== BRR2C DExH-box ATP-dependent RNA helicase DExH14, Arabidopsis thaliana ==

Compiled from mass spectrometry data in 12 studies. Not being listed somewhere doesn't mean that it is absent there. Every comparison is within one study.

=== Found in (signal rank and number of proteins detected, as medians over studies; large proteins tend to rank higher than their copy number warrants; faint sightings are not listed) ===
shoot  no. 1000 of 4100 (2 studies, 340 to 1700)
seedling  no. 2900 of 6100 (3 studies, 2300 to 4200)
seed  no. 3400 of 7800 (1 study)
root  no. 2900 of 5700 (4 studies, 2600 to 4300)
whole plant  no. 3600 of 8500 (2 studies, 3400 to 3900)

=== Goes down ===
Cvi-0 vs Col-0, imbibed seeds, monosomal fraction, in seeds of Arabidopsis thaliana accession Cvi-0 vs seeds of Arabidopsis thaliana accession Col-0: 3.2-fold (n=3)
nitrogen starvation vs control with nitrogen, in atg5 knockout, in Arabidopsis thaliana plants: 1.6-fold (n=4)
nitrogen starvation vs control with nitrogen, in atg8 nine-gene mutant, in Arabidopsis thaliana plants: 2.1-fold (n=4)

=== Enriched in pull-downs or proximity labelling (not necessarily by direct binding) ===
CASP1-TurboID vs plasma membrane TurboID (SYP122), in streptavidin pull-downs from roots of Arabidopsis thaliana seedlings fed biotin: 13-fold (n=3)